## ragB – Receptor antigen B in Porphyromonas gingivalis

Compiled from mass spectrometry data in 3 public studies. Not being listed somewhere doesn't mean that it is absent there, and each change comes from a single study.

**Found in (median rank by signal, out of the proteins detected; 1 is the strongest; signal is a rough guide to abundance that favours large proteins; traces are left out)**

cultured cells; rank 8 of 1300 (2 studies, 6 to 11)

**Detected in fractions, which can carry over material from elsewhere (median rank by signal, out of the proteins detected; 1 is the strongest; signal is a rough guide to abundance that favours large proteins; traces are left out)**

cultured cells, outer membrane vesicles; rank 1 of 750 (1 study)

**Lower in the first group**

Porphyromonas gingivalis whole cells grown in enriched tryptic soy broth | bamH deletion vs wild type | 1.6× (n=3)